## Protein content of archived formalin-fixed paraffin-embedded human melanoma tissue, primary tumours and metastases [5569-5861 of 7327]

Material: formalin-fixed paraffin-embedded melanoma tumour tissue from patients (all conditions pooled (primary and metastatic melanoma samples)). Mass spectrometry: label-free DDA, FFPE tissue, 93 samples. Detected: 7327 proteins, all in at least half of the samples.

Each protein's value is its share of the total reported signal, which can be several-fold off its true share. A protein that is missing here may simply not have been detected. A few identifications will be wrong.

ZDHHC20: 4.8 ppm; XPNPEP2: 4.8 ppm; TIMM23: 4.8 ppm; MTX3: 4.8 ppm; ZNF384: 4.8 ppm; RIN1: 4.8 ppm; ITPRIP: 4.8 ppm; HACE1: 4.8 ppm; ADH1C: 4.8 ppm; UQCR10: 4.8 ppm; GAN: 4.8 ppm; FAM83G: 4.8 ppm; PHAX: 4.8 ppm; PLEKHO1: 4.8 ppm; ACOX2: 4.8 ppm; MXRA7: 4.8 ppm; CRMP1: 4.8 ppm; HDAC7: 4.8 ppm; DDX52: 4.8 ppm; SMAP1: 4.8 ppm; RRP15: 4.8 ppm; SMURF1: 4.8 ppm; SRPK1: 4.8 ppm; PAPLN: 4.8 ppm; FOXK2: 4.7 ppm.
SFT2D2: 4.7 ppm; KIF1B: 4.7 ppm; SLFN11: 4.7 ppm; TTC39C: 4.7 ppm; POLR3D: 4.7 ppm; GUCY1B1: 4.7 ppm; REFSEQ:XP_986630: 4.7 ppm; NAIP: 4.7 ppm; PARL: 4.7 ppm; SAMD1: 4.7 ppm; NHSL3: 4.7 ppm; FHIT: 4.7 ppm; NEMP1: 4.7 ppm; SERPINA7: 4.7 ppm; RHBDF1: 4.7 ppm; MICALL2: 4.7 ppm; MRPS30: 4.7 ppm; PDE6D: 4.7 ppm; PLXND1: 4.7 ppm; KIF1A: 4.7 ppm; NOS3: 4.6 ppm; GOLGA8R: 4.6 ppm; PPIE: 4.6 ppm; INTS6: 4.6 ppm; ALCAM: 4.6 ppm.
DDX28: 4.6 ppm; KRT24: 4.6 ppm; TRIM34: 4.6 ppm; ALKBH4: 4.6 ppm; PROCR: 4.6 ppm; TMF1: 4.6 ppm; PHLDB2: 4.6 ppm; TXN2: 4.6 ppm; DPH5: 4.6 ppm; SCD: 4.6 ppm; ATP2B3: 4.6 ppm; BBS2: 4.6 ppm; RILP: 4.5 ppm; RBM5: 4.5 ppm; GTPBP3: 4.5 ppm; PTRH1: 4.5 ppm; VAT1L: 4.5 ppm; SDF2: 4.5 ppm; CD72: 4.5 ppm; ASCC2: 4.5 ppm; NR2C2: 4.5 ppm; PRORP: 4.5 ppm; CYTH1: 4.5 ppm; SLC16A1: 4.5 ppm; PTPRA: 4.5 ppm.
TOMM40L: 4.5 ppm; TMEM97: 4.5 ppm; CNST: 4.5 ppm; NGEF: 4.5 ppm; UTP18: 4.5 ppm; NECAP1: 4.5 ppm; URB1: 4.4 ppm; PAGE5: 4.4 ppm; SLC41A3: 4.4 ppm; PNMA1: 4.4 ppm; TIMM8A: 4.4 ppm; CNOT10: 4.4 ppm; TMEM70: 4.4 ppm; TCAF2: 4.4 ppm; WDR55: 4.4 ppm; CNOT2: 4.4 ppm; ELN: 4.4 ppm; HIKESHI: 4.4 ppm; ALDH3B1: 4.4 ppm; ALG11: 4.4 ppm; PHF23: 4.4 ppm; VSIG4: 4.4 ppm; CNOT11: 4.4 ppm; RANBP9: 4.4 ppm; TRAFD1: 4.4 ppm.
STK38L: 4.4 ppm; BID: 4.4 ppm; RNASE7: 4.4 ppm; SCAF11: 4.3 ppm; SYNJ2BP: 4.3 ppm; MED24: 4.3 ppm; CD19: 4.3 ppm; FAM98C: 4.3 ppm; CCM2: 4.3 ppm; MEAF6: 4.3 ppm; STARD7: 4.3 ppm; IRF8: 4.3 ppm; TRAPPC10: 4.3 ppm; SURF1: 4.3 ppm; ACSBG1: 4.3 ppm; N4BP1: 4.3 ppm; COL11A1: 4.3 ppm; STAT5B: 4.3 ppm; FAM169A: 4.3 ppm; BAZ1A: 4.3 ppm; LOXL1: 4.3 ppm; FOXRED1: 4.3 ppm; PDK2: 4.3 ppm; PHC3: 4.3 ppm; SPAG7: 4.3 ppm.
HABP4: 4.3 ppm; TMEM106B: 4.3 ppm; IGHV3-35: 4.3 ppm; TIFA: 4.3 ppm; SARDH: 4.3 ppm; DDX31: 4.2 ppm; SLC25A30: 4.2 ppm; RRP7A: 4.2 ppm; ADH6: 4.2 ppm; PEX16: 4.2 ppm; RBKS: 4.2 ppm; MTMR14: 4.2 ppm; DCAF5: 4.2 ppm; IL36RN: 4.2 ppm; NACC1: 4.2 ppm; FADS1: 4.2 ppm; PLA2G4C: 4.2 ppm; AS3MT: 4.2 ppm; PLA2G4D: 4.2 ppm; FMO4: 4.2 ppm; PYHIN1: 4.2 ppm; FAM8A1: 4.2 ppm; EHMT1: 4.2 ppm; TIMM17B: 4.2 ppm; ACTN3: 4.2 ppm.
SMC5: 4.2 ppm; SRSF4: 4.2 ppm; RBM15B: 4.2 ppm; TPRG1L: 4.2 ppm; PLS1: 4.2 ppm; TGFB1: 4.1 ppm; RNASE6: 4.1 ppm; TCEAL4: 4.1 ppm; RAB30: 4.1 ppm; TUBB8B: 4.1 ppm; TMEM209: 4.1 ppm; TNNI2: 4.1 ppm; TAMM41: 4.1 ppm; ELOVL1: 4.1 ppm; CEACAM8: 4.1 ppm; KCTD10: 4.1 ppm; CRP: 4.1 ppm; HEATR5B: 4.1 ppm; Immunoglobulin epsilon heavy chain (P0DOX4): 4.1 ppm; PALD1: 4.1 ppm; PPP4R2: 4.1 ppm; FUT8: 4.1 ppm; SKAP2: 4.1 ppm; MPZL1: 4.1 ppm; STARD3NL: 4.1 ppm.
MYL2: 4.1 ppm; ALG8: 4.1 ppm; TRIM65: 4.1 ppm; VGF: 4.1 ppm; RETN: 4.1 ppm; NIN: 4.1 ppm; ATPAF1: 4.1 ppm; RETREG2: 4.1 ppm; HINT3: 4 ppm; ZNF687: 4 ppm; FCGR3A: 4 ppm; SPEN: 4 ppm; CARD16: 4 ppm; HPF1: 4 ppm; RMND1: 4 ppm; HKDC1: 4 ppm; NFKBIE: 4 ppm; KCNA1: 4 ppm; PPP2R5C: 4 ppm; C11orf96: 4 ppm; NINL: 4 ppm; YPEL5: 4 ppm; SERINC1: 4 ppm; HLA-H: 4 ppm; GJA1: 4 ppm.
PRKG2: 4 ppm; TLR8: 4 ppm; MRPS14: 4 ppm; PFDN4: 4 ppm; UEVLD: 4 ppm; TTC21A: 4 ppm; NDRG3: 3.9 ppm; ISLR: 3.9 ppm; RBFOX2: 3.9 ppm; REM1: 3.9 ppm; CCNK: 3.9 ppm; DMAP1: 3.9 ppm; ZCCHC8: 3.9 ppm; SSNA1: 3.9 ppm; GABARAPL1: 3.9 ppm; GNB1L: 3.9 ppm; MT-ND5: 3.9 ppm; MPHOSPH10: 3.9 ppm; NAA16: 3.9 ppm; GTF2H4: 3.9 ppm; DPM3: 3.9 ppm; AP3M2: 3.9 ppm; ZFYVE26: 3.9 ppm; RNF17: 3.9 ppm; ANXA8: 3.9 ppm.
MRGPRF: 3.9 ppm; MLANA: 3.8 ppm; SLC39A10: 3.8 ppm; TOMM5: 3.8 ppm; ZNF608: 3.8 ppm; DAPK3: 3.8 ppm; TANK: 3.8 ppm; SPIN4: 3.8 ppm; ZNF598: 3.8 ppm; E2F4: 3.8 ppm; SMG8: 3.8 ppm; SETMAR: 3.8 ppm; HOXD9: 3.8 ppm; LTB4R: 3.8 ppm; ZNF800: 3.8 ppm; DDX60L: 3.8 ppm; SGCE: 3.8 ppm; FBN3: 3.8 ppm; LSM12: 3.8 ppm; SH3TC1: 3.8 ppm; SAP30L: 3.8 ppm; PIP4P1: 3.8 ppm; LPGAT1: 3.8 ppm; PCDH1: 3.7 ppm; F5: 3.7 ppm.
C10orf67: 3.7 ppm; PSMG3: 3.7 ppm; FCHO1: 3.7 ppm; BTD: 3.7 ppm; POLR1D: 3.7 ppm; VIPAS39: 3.7 ppm; RIPOR1: 3.7 ppm; TRIM16: 3.7 ppm; ADISSP: 3.7 ppm; ABCA1: 3.7 ppm; HEATR3: 3.7 ppm; OGFOD2: 3.7 ppm; COL4A5: 3.7 ppm; RNASEH2C: 3.7 ppm; ARID3B: 3.7 ppm; ORMDL1: 3.7 ppm; DOP1B: 3.6 ppm; ADAM15: 3.6 ppm; BCR: 3.6 ppm; C19orf12: 3.6 ppm; YIPF3: 3.6 ppm; TAOK2: 3.6 ppm; SNX15: 3.6 ppm; B4GALT1: 3.6 ppm; NEGR1: 3.6 ppm.
HLCS: 3.6 ppm; KRI1: 3.6 ppm; SLC25A46: 3.6 ppm; APOC4: 3.6 ppm; MPHOSPH6: 3.6 ppm; DPY19L3: 3.6 ppm; INTS10: 3.6 ppm; NCKIPSD: 3.6 ppm; PRKAR1B: 3.5 ppm; MOB4: 3.5 ppm; ANKRD24: 3.5 ppm; EYA3: 3.5 ppm; CFHR2: 3.5 ppm; CILP2: 3.5 ppm; RCBTB2: 3.5 ppm; KRT87P: 3.5 ppm; UNC119B: 3.5 ppm; PDF: 3.5 ppm.